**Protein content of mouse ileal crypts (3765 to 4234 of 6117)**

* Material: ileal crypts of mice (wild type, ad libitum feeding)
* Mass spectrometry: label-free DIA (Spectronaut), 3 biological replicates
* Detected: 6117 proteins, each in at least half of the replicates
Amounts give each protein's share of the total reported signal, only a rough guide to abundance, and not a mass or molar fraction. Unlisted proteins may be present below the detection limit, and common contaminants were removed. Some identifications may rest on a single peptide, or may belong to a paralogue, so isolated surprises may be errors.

Endonuclease/exonuclease/phosphatase family domain-containing protein 1 (Eepd1): 27 ppm; Prolyl-tRNA synthetase associated domain-containing protein 1 (Prorsd1): 27 ppm; Ribosome quality control complex subunit NEMF (Nemf): 27 ppm; Lumican (Lum): 27 ppm; GPI-anchor transamidase component PIGT (Pigt): 27 ppm; Baculoviral IAP repeat-containing protein 1a (Naip1): 27 ppm; Enhancer of mRNA-decapping protein 3 (Edc3): 27 ppm; Vacuolar-sorting protein SNF8 (Snf8): 27 ppm; E3 ubiquitin-protein ligase UHRF1 (Uhrf1): 27 ppm; RNA-binding protein PNO1 (Pno1): 27 ppm; Melanophilin (Mlph): 27 ppm.
Tripartite motif-containing protein 43B (Trim43b/Trim43c/Trim43a): 27 ppm; WD repeat-containing protein 48 (Wdr48): 27 ppm; Protein LLP homolog (Llph): 27 ppm; Protein phosphatase Slingshot homolog 3 (Ssh3): 27 ppm; Krueppel-like factor 13 (Klf13): 27 ppm; Large ribosomal subunit protein mL63 (Mrpl57): 27 ppm; Disks large homolog 3 (Dlg3): 27 ppm; Neuron-specific calcium-binding protein hippocalcin (Hpca/Ncald): 27 ppm; Twisted gastrulation protein homolog 1 (Twsg1): 27 ppm; UPF0235 protein C15orf40 homolog (Q9CRC3): 27 ppm; Ankyrin repeat and SAM domain-containing protein 1A (Anks1a): 27 ppm.
HCLS1-associated protein X-1 (Hax1): 27 ppm; Glutathione hydrolase 1 proenzyme (Ggt1): 27 ppm; Splicing factor Cactin (Cactin): 27 ppm; Protein kinase C beta type (Prkcb): 27 ppm; Ribosomal RNA processing protein 1 homolog B (Rrp1b): 27 ppm; Zinc finger Ran-binding domain-containing protein 2 (Zranb2): 27 ppm; Peroxisomal membrane protein 11B (Pex11b): 27 ppm; Glutathione S-transferase kappa 1 (Gstk1): 27 ppm; Zinc finger matrin-type protein 2 (Zmat2): 27 ppm; Proteasome maturation protein (Pomp): 27 ppm; MICOS complex subunit Mic25 (Chchd6): 27 ppm.
D-dopachrome decarboxylase (Ddt): 27 ppm; Symplekin (Sympk): 27 ppm; Protein BUD31 homolog (Bud31): 27 ppm; dCTP pyrophosphatase 1 (Dctpp1): 27 ppm; Protein PAT1 homolog 1 (Patl1): 27 ppm; Ribosome biogenesis protein WDR12 (Wdr12): 27 ppm; FERM domain-containing protein 8 (Frmd8): 27 ppm; Inositol hexakisphosphate and diphosphoinositol-pentakisphosphate kinase 2 (Ppip5k2): 27 ppm; Heat shock 70 kDa protein 13 (Hspa13): 27 ppm; Trehalase (Treh): 27 ppm; Malignant T-cell-amplified sequence 1 (Mcts1): 27 ppm.
Uncharacterized protein C11orf98 homolog (Q9D937): 27 ppm; Sphingolipid delta(4)-desaturase DES1 (Degs1): 27 ppm; Tetraspanin-15 (Tspan15): 27 ppm; POU domain, class 2, transcription factor 1 (Pou2f1): 27 ppm; Importin subunit alpha-3 (Kpna4): 27 ppm; Ubiquitin-conjugating enzyme E2 R2 (Ube2r2): 27 ppm; tRNA (guanine(6)-N(2))-methyltransferase THUMP3 (Thumpd3): 27 ppm; Myocardin-related transcription factor B (Mrtfb): 27 ppm; tRNA endonuclease ANKZF1 (Ankzf1): 27 ppm; Solute carrier family 13 member 2 (Slc13a2): 27 ppm; ADP-ribosylation factor-like protein 3 (Arl3): 27 ppm.
Heparan-alpha-glucosaminide N-acetyltransferase (Hgsnat): 27 ppm; Dolichyl-diphosphooligosaccharide--protein glycosyltransferase subunit KCP2 (Krtcap2): 27 ppm; Nucleoporin SEH1 (Seh1l): 27 ppm; Double-stranded RNA-binding protein Staufen homolog 1 (Stau1): 26 ppm; Cyclin-Y (Ccny): 26 ppm; GPI alpha-1,4-mannosyltransferase I, stabilizing subunit (Pigx): 26 ppm; Serine/threonine-protein kinase 25 (Stk25): 26 ppm; Cytospin-A (Specc1l): 26 ppm; Methyl-CpG-binding domain protein 3 (Mbd3): 26 ppm; Probable cytosolic iron-sulfur protein assembly protein CIAO1 (Ciao1): 26 ppm; T-cell immunomodulatory protein (Itfg1): 26 ppm.
G-protein coupled receptor 39 (Gpr39): 26 ppm; Calmodulin-regulated spectrin-associated protein 3 (Camsap3): 26 ppm; Transducin beta-like protein 3 (Tbl3): 26 ppm; Transcriptional regulator ATRX (Atrx): 26 ppm; Methionine--tRNA ligase, mitochondrial (Mars2): 26 ppm; Solute carrier family 38 member 10 (Slc38a10): 26 ppm; Syntaxin-18 (Stx18): 26 ppm; Rho GTPase-activating protein 27 (Arhgap27): 26 ppm; Dipeptidyl peptidase 9 (Dpp9): 26 ppm; Nucleoporin NDC1 (Ndc1): 26 ppm; Transmembrane protein 135 (Tmem135): 26 ppm.
B-cell lymphoma/leukemia 11B (Bcl11b): 26 ppm; Carbonic anhydrase 9 (Ca9): 26 ppm; E3 ubiquitin-protein ligase RBX1 (Rbx1): 26 ppm; Nucleolar protein 14 (Nop14): 26 ppm; Serine/threonine-protein phosphatase 4 regulatory subunit 2 (Ppp4r2): 26 ppm; RUS family member 1 (Rusf1): 26 ppm; Polymerase delta-interacting protein 2 (Poldip2): 26 ppm; Neurobeachin-like protein 2 (Nbeal2): 26 ppm; NADH-cytochrome b5 reductase 1 (Cyb5r1): 26 ppm; cGMP-specific 3',5'-cyclic phosphodiesterase (Pde5a): 26 ppm; Vitamin D3 receptor (Vdr): 26 ppm.
Ubiquitin carboxyl-terminal hydrolase 33 (Usp33): 26 ppm; Glutathione S-transferase Mu 5 (Gstm5): 26 ppm; Lys-63-specific deubiquitinase BRCC36-like (Brcc3dc): 26 ppm; Chitinase domain-containing protein 1 (Chid1): 26 ppm; Glucosamine-6-phosphate deaminase 1 (Gnpda1): 26 ppm; Major facilitator superfamily domain-containing protein 6 (Mfsd6): 26 ppm; Coiled-coil domain-containing protein 127 (Ccdc127): 26 ppm; Pro-cathepsin H (Ctsh): 26 ppm; Biotinidase (Btd): 26 ppm; ADP-ribosylation factor-binding protein GGA1 (Gga1): 26 ppm; Dolichyl pyrophosphate Glc1Man9GlcNAc2 alpha-1,3-glucosyltransferase (Alg8): 26 ppm.
Large ribosomal subunit protein bL32m (Mrpl32): 26 ppm; Protein preY, mitochondrial (Pyurf): 26 ppm; N-acetylgalactosamine-6-sulfatase (Galns): 26 ppm; Transforming growth factor-beta-induced protein ig-h3 (Tgfbi): 26 ppm; Replication factor C subunit 3 (Rfc3): 26 ppm; Large ribosomal subunit protein bL33m (Mrpl33): 26 ppm; A-kinase anchor protein 7 isoform alpha (Akap7): 26 ppm; Threonine synthase-like 2 (Thnsl2): 26 ppm; Paxillin (Pxn): 26 ppm; Calpain-9 (Capn9): 26 ppm; 5'-nucleotidase domain-containing protein 1 (Nt5dc1): 26 ppm.
Ubiquitin-associated protein 2 (Ubap2): 26 ppm; Smad nuclear-interacting protein 1 (Snip1): 26 ppm; DNA methyltransferase 1-associated protein 1 (Dmap1): 26 ppm; Cytosolic iron-sulfur assembly component 2A (Ciao2a): 26 ppm; Sorting nexin-17 (Snx17): 26 ppm; TP53-binding protein 1 (Tp53bp1): 26 ppm; Hormone-sensitive lipase (Lipe): 26 ppm; Mitochondrial adenyl nucleotide antiporter SLC25A25 (Slc25a25): 26 ppm; Rho GDP-dissociation inhibitor 2 (Arhgdib): 26 ppm; Transmembrane channel-like protein 5 (Tmc5): 26 ppm; NAD(P)H dehydrogenase [quinone] 1 (Nqo1): 26 ppm.
Torsin-1A-interacting protein 1 (Tor1aip1): 26 ppm; Tubulin--tyrosine ligase-like protein 12 (Ttll12): 26 ppm; Rab3 GTPase-activating protein catalytic subunit (Rab3gap1): 26 ppm; WD repeat-containing protein 11 (Wdr11): 26 ppm; Ester hydrolase C11orf54 homolog (Q91V76): 26 ppm; Rho-related GTP-binding protein RhoB (Rhob): 26 ppm; Transcription elongation factor SPT6 (Supt6h): 26 ppm; Brefeldin A-inhibited guanine nucleotide-exchange protein 1 (Arfgef1): 26 ppm; Serine/threonine-protein phosphatase 2A 56 kDa regulatory subunit alpha isoform (Ppp2r5a): 26 ppm; RNA 3'-terminal phosphate cyclase-like protein (Rcl1): 25 ppm; Lysosomal Pro-X carboxypeptidase (Prcp): 25 ppm.
Septin-6 (Septin6): 25 ppm; tRNA (adenine(58)-N(1))-methyltransferase non-catalytic subunit TRM6 (Trmt6): 25 ppm; Peroxisomal membrane protein PEX13 (Pex13): 25 ppm; Ubiquinone biosynthesis protein COQ9, mitochondrial (Coq9): 25 ppm; FUN14 domain-containing protein 1 (Fundc1): 25 ppm; Protein LSM14 homolog A (Lsm14a): 25 ppm; Vacuolar ATPase assembly protein VMA22 (Vma22): 25 ppm; Beta-1,3-glucosyltransferase (B3glct): 25 ppm; RING-box protein 2 (Rnf7): 25 ppm; COMM domain-containing protein 6 (Commd6): 25 ppm; 5'-AMP-activated protein kinase catalytic subunit alpha-2 (Prkaa2): 25 ppm.
Tyrosine-protein kinase JAK2 (Jak2): 25 ppm; Trafficking protein particle complex subunit 9 (Trappc9): 25 ppm; PAX3- and PAX7-binding protein 1 (Paxbp1): 25 ppm; Rho-associated protein kinase 2 (Rock2): 25 ppm; Signal recognition particle 19 kDa protein (Srp19): 25 ppm; Eukaryotic translation initiation factor 1A, X-chromosomal (Eif1ax): 25 ppm; Sorbin and SH3 domain-containing protein 1 (Sorbs1): 25 ppm; Vesicle transport protein SFT2C (Sft2d3): 25 ppm; Oligoribonuclease, mitochondrial (Rexo2): 25 ppm; Guanylate cyclase activator 2B (Guca2b): 25 ppm; Bifunctional polynucleotide phosphatase/kinase (Pnkp): 25 ppm.
Calcium/calmodulin-dependent protein kinase type 1D (Camk1d): 25 ppm; Guanylate cyclase soluble subunit beta-1 (Gucy1b1): 25 ppm, detected in 2 of 3; EPM2A-interacting protein 1 (Epm2aip1): 25 ppm; G-rich sequence factor 1 (Grsf1): 25 ppm; Muscleblind-like protein 3 (Mbnl3): 25 ppm; Germinal-center associated nuclear protein (Mcm3ap): 25 ppm; Selenoprotein K (Selenok): 25 ppm; Lysosomal alpha-glucosidase (Gaa): 25 ppm; RCC1 and BTB domain-containing protein 2 (Rcbtb2): 25 ppm; Peptidyl-prolyl cis-trans isomerase-like 3 (Ppil3): 25 ppm; Histone chaperone ASF1A (Asf1a): 25 ppm.
Intermembrane lipid transfer protein VPS13C (Vps13c): 25 ppm; Ig kappa chain V-V region MOPC 149 (P01636): 25 ppm; tRNA (guanine-N(7)-)-methyltransferase non-catalytic subunit WDR4 (Wdr4): 25 ppm; Sulfotransferase 1C2 (Sult1c2): 25 ppm; Protein O-glucosyltransferase 2 (Poglut2): 25 ppm; Protein SCO2 homolog, mitochondrial (Sco2): 25 ppm; Delta-1-pyrroline-5-carboxylate dehydrogenase, mitochondrial (Aldh4a1): 25 ppm; CDC42 small effector protein 2 (Cdc42se2): 25 ppm; Serine/threonine-protein phosphatase 2A 56 kDa regulatory subunit epsilon isoform (Ppp2r5e): 25 ppm; Protein MAK16 homolog (Mak16): 25 ppm; 182 kDa tankyrase-1-binding protein (Tnks1bp1): 25 ppm.
Cytochrome P450 2C55 (Cyp2c55): 25 ppm; Nischarin (Nisch): 25 ppm; Arginine-glutamic acid dipeptide repeats protein (Rere): 25 ppm; Exocyst complex component 7 (Exoc7): 25 ppm; Large neutral amino acids transporter small subunit 1 (Slc7a5): 25 ppm; Chloride intracellular channel protein 5 (Clic5): 25 ppm; Pleckstrin homology-like domain family B member 1 (Phldb1): 25 ppm; Cyclin-dependent kinase 12 (Cdk12): 25 ppm; G patch domain-containing protein 1 (Gpatch1): 25 ppm; Putative RNA-binding protein Luc7-like 1 (Luc7l): 25 ppm; Choline transporter-like protein 3 (Slc44a3): 25 ppm.
Chaperone Ric-8A (Ric8a): 25 ppm; Transmembrane protein 106A (Tmem106a): 25 ppm; Disco-interacting protein 2 homolog A (Dip2a): 25 ppm; DNA-directed RNA polymerase I subunit RPA34 (Polr1g): 25 ppm; Rho guanine nucleotide exchange factor 7 (Arhgef7): 25 ppm; DENN domain-containing protein 10 (Dennd10): 25 ppm; Peroxisomal biogenesis factor 3 (Pex3): 25 ppm; Anoctamin-6 (Ano6): 25 ppm; Carboxyl-terminal PDZ ligand of neuronal nitric oxide synthase protein (Nos1ap): 25 ppm; Coiled-coil domain-containing protein 12 (Ccdc12): 25 ppm; ATP-dependent RNA helicase DDX50 (Ddx50): 25 ppm.
Coiled-coil domain-containing protein 25 (Ccdc25): 25 ppm; Intersectin-2 (Itsn2): 25 ppm; DNA ligase 3 (Lig3): 25 ppm; APOBEC1 complementation factor (A1cf): 25 ppm; Bridging integrator 3 (Bin3): 25 ppm; Glycylpeptide N-tetradecanoyltransferase 2 (Nmt2): 25 ppm; Serine/threonine-protein kinase WNK1 (Wnk1/Wnk2/Wnk4): 25 ppm; NPC intracellular cholesterol transporter 1 (Npc1): 25 ppm; Ubiquitin carboxyl-terminal hydrolase 47 (Usp47): 25 ppm; Glycogen synthase kinase-3 alpha (Gsk3a): 25 ppm; Alanyl-tRNA editing protein Aarsd1 (Aarsd1): 25 ppm.
ER degradation-enhancing alpha-mannosidase-like protein 3 (Edem3): 25 ppm; DCC-interacting protein 13-beta (Appl2): 24 ppm; WD repeat-containing protein 26 (Wdr26): 24 ppm; Sodium/hydrogen exchanger 3 (Slc9a3): 24 ppm; Negative elongation factor D (Nelfcd): 24 ppm; Palmitoyltransferase ZDHHC6 (Zdhhc6): 24 ppm; Histone-lysine N-methyltransferase 2D (Kmt2d): 24 ppm, detected in 2 of 3; Ral GTPase-activating protein subunit beta (Ralgapb): 24 ppm; Anoctamin-9 (Ano9): 24 ppm; Histone-lysine N-methyltransferase EHMT1 (Ehmt1): 24 ppm; B-cell CLL/lymphoma 7 protein family member C (Bcl7c): 24 ppm.
Transcobalamin-2 (Tcn2): 24 ppm; Early endosome antigen 1 (Eea1): 24 ppm; Fermitin family homolog 3 (Fermt3): 24 ppm; Golgi integral membrane protein 4 (Golim4): 24 ppm; Selenoprotein S (Selenos): 24 ppm; Serine/threonine-protein kinase MRCK beta (Cdc42bpb): 24 ppm; Beta-adrenergic receptor kinase 1 (Grk2): 24 ppm; Peptidyl-prolyl cis-trans isomerase NIMA-interacting 1 (Pin1): 24 ppm; Transmembrane protein 177 (Tmem177): 24 ppm; Putative E3 ubiquitin-protein ligase UBR7 (Ubr7): 24 ppm; GTP-binding protein Rheb (Rheb): 24 ppm.
Protein HIRA (Hira): 24 ppm; Vesicle transport through interaction with t-SNAREs homolog 1B (Vti1b): 24 ppm; Antigen peptide transporter 2 (Tap2): 24 ppm; Proprotein convertase subtilisin/kexin type 5 (Pcsk5): 24 ppm; Inner nuclear membrane protein Man1 (Lemd3): 24 ppm; EH domain-binding protein 1 (Ehbp1): 24 ppm; Vacuolar protein sorting-associated protein 26C (Vps26c): 24 ppm; Oxysterol-binding protein-related protein 2 (Osbpl2): 24 ppm; mRNA export factor GLE1 (Gle1): 24 ppm; Cytosolic Fe-S cluster assembly factor NUBP1 (Nubp1): 24 ppm; Nuclear envelope integral membrane protein 1 (Nemp1): 24 ppm.
Transmembrane emp24 domain-containing protein 1 (Tmed1): 24 ppm; Zinc transporter 6 (Slc30a6): 24 ppm; Aminomethyltransferase, mitochondrial (Amt): 24 ppm; ATP-dependent RNA helicase DDX55 (Ddx55): 24 ppm; Protein adenylyltransferase SelO, mitochondrial (Selenoo): 24 ppm; NHL repeat-containing protein 2 (Nhlrc2): 24 ppm; Breast cancer anti-estrogen resistance protein 3 homolog (Bcar3): 24 ppm; DNA polymerase alpha catalytic subunit (Pola1): 24 ppm; Charged multivesicular body protein 7 (Chmp7): 24 ppm; Aldo-keto reductase family 1 member C18 (Akr1c18): 24 ppm; Serine/threonine-protein phosphatase 2A 56 kDa regulatory subunit gamma isoform (Ppp2r5c): 24 ppm.
Myotubularin-related protein 5 (Sbf1): 24 ppm; Stromal interaction molecule 2 (Stim2): 24 ppm; Threonylcarbamoyladenosine tRNA methylthiotransferase (Cdkal1): 24 ppm; Structural maintenance of chromosomes protein 6 (Smc6): 24 ppm; TBC1 domain family member 13 (Tbc1d13): 24 ppm; Ig kappa chain V-VI region NQ2-17.4.1 (P04940): 24 ppm; Microtubule-associated protein 4 (Map4): 24 ppm; Keratinocyte differentiation factor 1 (Kdf1): 24 ppm; Gamma-glutamylaminecyclotransferase (Ggact): 24 ppm; Misshapen-like kinase 1 (Mink1): 24 ppm; Phospholipase B1, membrane-associated (Plb1): 24 ppm.
DnaJ homolog subfamily C member 2 (Dnajc2): 24 ppm; Serine/threonine-protein kinase Nek9 (Nek9): 24 ppm; Selenocysteine-specific elongation factor (Eefsec): 24 ppm; Replication protein A 70 kDa DNA-binding subunit (Rpa1): 24 ppm; Small ribosomal subunit protein bS18m (Mrps18c): 24 ppm; Regulatory-associated protein of mTOR (Rptor): 24 ppm; Ubiquitin-conjugating enzyme E2 variant 3 (Uevld): 24 ppm; Probable ATP-dependent RNA helicase DDX10 (Ddx10): 24 ppm; Interferon regulatory factor 2-binding protein 2 (Irf2bp2): 24 ppm; Dual specificity mitogen-activated protein kinase kinase 4 (Map2k4): 24 ppm; Exocyst complex component 4 (Exoc4): 24 ppm.
Carbonic anhydrase 2 (Ca2): 24 ppm; Peroxisomal ATPase PEX6 (Pex6): 24 ppm; 2'-5'-oligoadenylate synthase-like protein 1 (Oasl1): 24 ppm; WW domain-binding protein 2 (Wbp2): 24 ppm; Intestinal-type alkaline phosphatase (Iap): 24 ppm; Serine/arginine-rich splicing factor 10 (Srsf10): 24 ppm; Large ribosomal subunit protein uL30-like 1 (Rpl7l1): 24 ppm; Beta-mannosidase (Manba): 24 ppm; Integrin alpha-X (Itgax): 24 ppm; ATP-binding cassette sub-family C member 2 (Abcc2): 24 ppm; Xaa-Pro aminopeptidase 3 (Xpnpep3): 24 ppm.
Eukaryotic translation initiation factor 2D (Eif2d): 24 ppm; All-trans-retinol 13,14-reductase (Retsat): 24 ppm; Copper-transporting ATPase 1 (Atp7a): 24 ppm; Protein VAC14 homolog (Vac14): 24 ppm; Cubilin (Cubn): 24 ppm; Thymocyte nuclear protein 1 (Thyn1): 24 ppm; Conserved oligomeric Golgi complex subunit 1 (Cog1): 24 ppm; Leucine-rich repeat-containing protein 19 (Lrrc19): 24 ppm; Lipoyl synthase, mitochondrial (Lias): 24 ppm; COMM domain-containing protein 10 (Commd10): 24 ppm; AN1-type zinc finger protein 2B (Zfand2b): 24 ppm.
L-xylulose reductase (Dcxr): 24 ppm; Mitochondrial import inner membrane translocase subunit Tim17-A (Timm17a): 24 ppm; E3 ubiquitin-protein ligase Itchy (Itch): 24 ppm; Aldehyde dehydrogenase 1A1 (Aldh1a1): 23 ppm; Protein phosphatase 1 regulatory subunit 21 (Ppp1r21): 23 ppm; Deoxynucleotidyltransferase terminal-interacting protein 1 (Dnttip1): 23 ppm; Protein O-glucosyltransferase 1 (Poglut1): 23 ppm; Exopolyphosphatase PRUNE1 (Prune1): 23 ppm; Condensin complex subunit 2 (Ncaph): 23 ppm; Inactive tyrosine-protein kinase 7 (Ptk7): 23 ppm; mRNA-decapping enzyme 1A (Dcp1a): 23 ppm.
Cell cycle control protein 50A (Tmem30a): 23 ppm; Bystin (Bysl): 23 ppm; NEDD4-like E3 ubiquitin-protein ligase WWP2 (Wwp2): 23 ppm; Frizzled-5 (Fzd5): 23 ppm; N-acetyltransferase 8 (Nat8): 23 ppm; COMM domain-containing protein 2 (Commd2): 23 ppm; Trafficking protein particle complex subunit 6B (Trappc6b): 23 ppm; O-phosphoseryl-tRNA(Sec) selenium transferase (Sepsecs): 23 ppm; Syntenin-2 (Sdcbp2): 23 ppm; Leucine-rich repeat-containing protein 1 (Lrrc1): 23 ppm; RNA polymerase II subunit A C-terminal domain phosphatase (Ctdp1): 23 ppm.
DnaJ homolog subfamily C member 16 (Dnajc16): 23 ppm; Nucleoporin Nup37 (Nup37): 23 ppm; Serine/threonine-protein kinase Nek7 (Nek7): 23 ppm; Protein Abitram (Abitram): 23 ppm; Ferritin heavy chain (Fth1): 23 ppm; Uridine diphosphate glucose pyrophosphatase NUDT14 (Nudt14): 23 ppm; Serine/threonine-protein phosphatase 4 regulatory subunit 3A (Ppp4r3a): 23 ppm; Butyrophilin-like protein 2 (Btnl2): 23 ppm; AP-3 complex subunit delta-1 (Ap3d1): 23 ppm; DDB1- and CUL4-associated factor 1 (Dcaf1): 23 ppm; LETM1 domain-containing protein 1 (Letmd1): 23 ppm.
Bifunctional methylenetetrahydrofolate dehydrogenase/cyclohydrolase, mitochondrial (Mthfd2): 23 ppm; ATP-dependent 6-phosphofructokinase, liver type (Pfkl): 23 ppm; Transmembrane protein 41B (Tmem41b): 23 ppm; Pogo transposable element with ZNF domain (Pogz): 23 ppm; HCLS1-binding protein 3 (Hs1bp3): 23 ppm; JmjC domain-containing protein 8 (Jmjd8): 23 ppm; DNA-directed RNA polymerase I subunit RPA43 (Polr1f): 23 ppm; Glutamyl-tRNA(Gln) amidotransferase subunit A, mitochondrial (Qrsl1): 23 ppm; Nucleolar pre-ribosomal-associated protein 1 (Urb1): 23 ppm; Golgi to ER traffic protein 4 homolog (Get4): 23 ppm; Protein-tyrosine kinase 2-beta (Ptk2b): 23 ppm.
CCR4-NOT transcription complex subunit 9 (Cnot9): 23 ppm; Glutathione S-transferase A4 (Gsta4): 23 ppm; Apolipoprotein C-III (Apoc3): 23 ppm; E3 ubiquitin-protein ligase TRIP12 (Trip12): 23 ppm; Histone H2B type 1-M (H2bc14/H2bc9/H2bc18/…): 23 ppm; Thioredoxin domain-containing protein 9 (Txndc9): 23 ppm; Threonylcarbamoyl-AMP synthase (Yrdc): 23 ppm; StAR-related lipid transfer protein 3 (Stard3): 23 ppm; 5'-3' exoribonuclease 1 (Xrn1): 23 ppm; Ubiquitin carboxyl-terminal hydrolase 24 (Usp24): 23 ppm; Pleckstrin homology domain-containing family F member 2 (Plekhf2): 23 ppm.
TNF receptor-associated factor 2 (Traf2): 23 ppm; Integrin alpha-V (Itgav): 23 ppm; C-Jun-amino-terminal kinase-interacting protein 4 (Spag9): 23 ppm; GRIP and coiled-coil domain-containing protein 2 (Gcc2): 23 ppm; NADPH oxidase 1 (Nox1): 23 ppm; ATP-binding cassette sub-family F member 3 (Abcf3): 23 ppm; Ephrin type-B receptor 3 (Ephb3): 23 ppm; Kinesin-like protein KIF21A (Kif21a): 23 ppm; Histone-arginine methyltransferase CARM1 (Carm1): 23 ppm; Mevalonate kinase (Mvk): 23 ppm; CDKN2AIP N-terminal-like protein (Cdkn2aipnl): 23 ppm.
Lysine-specific histone demethylase 1B (Kdm1b): 23 ppm; TBC1 domain family member 9B (Tbc1d9b): 23 ppm; Sortilin-related receptor (Sorl1): 23 ppm; Nucleolar protein 6 (Nol6): 23 ppm; Polyhomeotic-like protein 3 (Phc3): 23 ppm; Adenosine deaminase (Ada): 23 ppm; Octanoyl-[acyl-carrier-protein]:protein N-octanoyltransferase LIPT2, mitochondrial (Lipt2): 23 ppm; RNA guanine-N7 methyltransferase activating subunit (Ramac): 23 ppm; WW domain-containing adapter protein with coiled-coil (Wac): 23 ppm; Proteasomal ubiquitin receptor ADRM1 (Adrm1): 23 ppm; Terminal uridylyltransferase 7 (Tut7): 23 ppm.
Ubiquitin carboxyl-terminal hydrolase 4 (Usp4): 23 ppm; Mitogen-activated protein kinase 14 (Mapk14): 23 ppm; Protein mono-ADP-ribosyltransferase PARP12 (Parp12): 23 ppm; Ribonuclease P protein subunit p14 (Rpp14): 23 ppm; Mitochondrial antiviral-signaling protein (Mavs): 23 ppm; Cordon-bleu protein-like 1 (Cobll1): 23 ppm; Phenazine biosynthesis-like domain-containing protein 2 (Pbld2): 23 ppm; Coiled-coil and C2 domain-containing protein 1B (Cc2d1b): 23 ppm; Zinc finger C3HC-type protein 1 (Zc3hc1): 22 ppm; Large ribosomal subunit protein uL16m (Mrpl16): 22 ppm; Mitochondrial fission factor (Mff): 22 ppm.
B-cell receptor-associated protein 29 (Bcap29): 22 ppm; Syntaxin-12 (Stx12): 22 ppm; Integral membrane protein 2C (Itm2c): 22 ppm; Dachshund homolog 2 (Dach2/Dach1): 22 ppm; Phosphoribosyl pyrophosphate synthase-associated protein 1 (Prpsap1): 22 ppm; Alpha-1,2-mannosyltransferase ALG9 (Alg9): 22 ppm; General transcription factor 3C polypeptide 4 (Gtf3c4): 22 ppm; Polycomb protein Suz12 (Suz12): 22 ppm; Cytochrome P450 4V2 (Cyp4v2): 22 ppm; F-box/LRR-repeat protein 8 (Fbxl8): 22 ppm; Circadian locomoter output cycles protein kaput (Clock): 22 ppm.
Large ribosomal subunit protein uL10m (Mrpl10): 22 ppm; F-box-like/WD repeat-containing protein TBL1XR1 (Tbl1xr1): 22 ppm; Large ribosomal subunit protein mL52 (Mrpl52): 22 ppm; Integrator complex subunit 14 (Ints14): 22 ppm; Protein Hikeshi (Hikeshi): 22 ppm; Enoyl-CoA hydratase domain-containing protein 2, mitochondrial (Echdc2): 22 ppm; N-acetylglucosamine-6-phosphate deacetylase (Amdhd2): 22 ppm; Phenylalanine--tRNA ligase, mitochondrial (Fars2): 22 ppm; Alpha-taxilin (Txlna): 22 ppm; Iron-sulfur cluster co-chaperone protein HscB (Hscb): 22 ppm; Coiled-coil domain-containing protein 112 (Ccdc112): 22 ppm.
Serine/threonine-protein kinase N2 (Pkn2): 22 ppm; Microtubule-associated protein 1S (Map1s): 22 ppm; Chloride intracellular channel protein 4 (Clic4): 22 ppm; Gem-associated protein 7 (Gemin7): 22 ppm; Kinesin-like protein KIF22 (Kif22): 22 ppm; WD repeat-containing protein 13 (Wdr13): 22 ppm; Tryptophan--tRNA ligase, mitochondrial (Wars2): 22 ppm; UPF0449 protein C19orf25 homolog (Q9D7E4): 22 ppm; Ectonucleoside triphosphate diphosphohydrolase 5 (Entpd5): 22 ppm; Cancer-related nucleoside-triphosphatase homolog (Ntpcr): 22 ppm; Formylglycine-generating enzyme (Sumf1): 22 ppm.
Carboxy-terminal domain RNA polymerase II polypeptide A small phosphatase 1 (Ctdsp1): 22 ppm; BAG family molecular chaperone regulator 5 (Bag5): 22 ppm; Ankyrin repeat domain-containing protein 22 (Ankrd22): 22 ppm; Integrator complex subunit 8 (Ints8): 22 ppm; Exocyst complex component 2 (Exoc2): 22 ppm; Translation initiation factor IF-3, mitochondrial (Mtif3): 22 ppm; Vesicle-trafficking protein SEC22a (Sec22a): 22 ppm; E3 ubiquitin-protein ligase BRE1B (Rnf40): 22 ppm; Transcription elongation factor A protein 3 (Tcea3): 22 ppm; Ubiquinone biosynthesis monooxygenase COQ6, mitochondrial (Coq6): 22 ppm; Serine/threonine-protein phosphatase 2A activator (Ptpa): 22 ppm.
EF-hand calcium-binding domain-containing protein 4B (Cracr2a): 22 ppm; PAN2-PAN3 deadenylation complex subunit Pan3 (Pan3): 22 ppm; Protein O-mannosyl-transferase TMEM260 (Tmem260): 22 ppm; Splicing factor, suppressor of white-apricot homolog (Sfswap): 22 ppm; Clarin-3 (Clrn3): 22 ppm; PDZ domain-containing protein GIPC1 (Gipc1): 22 ppm; Ras association domain-containing protein 2 (Rassf2/Rassf4): 22 ppm; RCC1 and BTB domain-containing protein 1 (Rcbtb1): 22 ppm; Leucine zipper protein 1 (Luzp1): 22 ppm; Periodic tryptophan protein 1 homolog (Pwp1): 22 ppm; Receptor expression-enhancing protein 3 (Reep3): 22 ppm.
4-hydroxyphenylpyruvate dioxygenase (Hpd): 22 ppm; Bile salt export pump (Abcb11): 22 ppm; Multifunctional procollagen lysine hydroxylase and glycosyltransferase LH3 (Plod3): 22 ppm; Secretory carrier-associated membrane protein 5 (Scamp5): 22 ppm; Membrane protein FAM174B (Fam174b): 22 ppm; Ferredoxin-2, mitochondrial (Fdx2): 22 ppm; Cyclic GMP-AMP phosphodiesterase SMPDL3A (Smpdl3a): 22 ppm; Guanine nucleotide-binding protein-like 3-like protein (Gnl3l): 22 ppm; Keratinocyte-associated transmembrane protein 2 (Kct2): 22 ppm; 4-hydroxyphenylpyruvate dioxygenase-like protein (Hpdl): 22 ppm; Beta-2-syntrophin (Sntb2): 22 ppm.
Polyunsaturated fatty acid lipoxygenase ALOX15 (Alox15): 22 ppm; S1 RNA-binding domain-containing protein 1 (Srbd1): 22 ppm; Exocyst complex component 3 (Exoc3): 22 ppm; Mitochondrial chaperone BCS1 (Bcs1l): 22 ppm; Ribosome biogenesis protein NSA2 homolog (Nsa2): 22 ppm; Histone-lysine N-methyltransferase SETD2 (Setd2): 22 ppm; Serine/threonine-protein kinase LMTK2 (Lmtk2): 22 ppm; Msx2-interacting protein (Spen): 22 ppm; C2 domain-containing protein 5 (C2cd5): 22 ppm; F-box only protein 7 (Fbxo7): 22 ppm; 6-phosphofructo-2-kinase/fructose-2,6-bisphosphatase 4 (Pfkfb4): 22 ppm.
Transcription factor p65 (Rela): 22 ppm; Homocysteine-responsive endoplasmic reticulum-resident ubiquitin-like domain member 1 protein (Herpud1): 22 ppm; Alpha-mannosidase 2C1 (Man2c1): 22 ppm; Glutamate receptor ionotropic, NMDA 2B (Grin2b): 22 ppm; Monocarboxylate transporter 1 (Slc16a1): 21 ppm; Protein RUFY3 (Rufy3): 21 ppm; Mitochondrial fission 1 protein (Fis1): 21 ppm; Aspartoacylase (Aspa): 21 ppm.